Rattus norvegicus Dusp23 (Dual specificity protein phosphatase 23)

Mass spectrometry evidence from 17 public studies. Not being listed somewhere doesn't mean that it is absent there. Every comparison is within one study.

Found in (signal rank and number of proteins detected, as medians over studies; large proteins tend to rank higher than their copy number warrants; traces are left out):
* spinal cord — no. 1800 of 7100 (1 study)
* right ventricle — no. 2000 of 5300 (1 study)
* heart left ventricle — no. 1900 of 3600 (2 studies, 1800 to 2100)
* skeletal muscle — no. 1900 of 3400 (1 study)
* left ventricle — no. 2400 of 5400 (1 study)
* heart — no. 2300 of 4600 (5 studies, 1900 to 3600)
* trigeminal ganglion — no. 2400 of 4800 (1 study)
* liver — no. 2400 of 4300 (4 studies, 1900 to 3100)
* INS-1 cells — no. 2700 of 5000 (1 study)
* right atrium — no. 3000 of 5700 (1 study)
* left atrium — no. 3300 of 5600 (1 study)
* kidney tubules — no. 3400 of 5900 (1 study)
* INS-1E cells — no. 4900 of 10000 (1 study)

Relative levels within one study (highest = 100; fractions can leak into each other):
* right ventricle 100, left ventricle 68, right atrium 44, left atrium 32
* skeletal muscle 100, kidney 33, lung 28, testis 17
* fractions of INS-1E cells: cytoplasm 100, whole 37, membranes 6

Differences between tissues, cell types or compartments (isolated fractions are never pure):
* cytoplasm vs total lysate — Rattus norvegicus INS-1E cells — 2x higher (n=3)
* membrane fraction vs total lysate — Rattus norvegicus INS-1E cells — 7.4x lower (n=3)
* left atrium vs left ventricle — heart tissue of rats — 2.1x lower (n=3)
* right atrium vs right ventricle — heart tissue of rats — 2.3x lower (n=3)
* leg muscle vs kidney — Rattus norvegicus — 2.4x higher (n=4)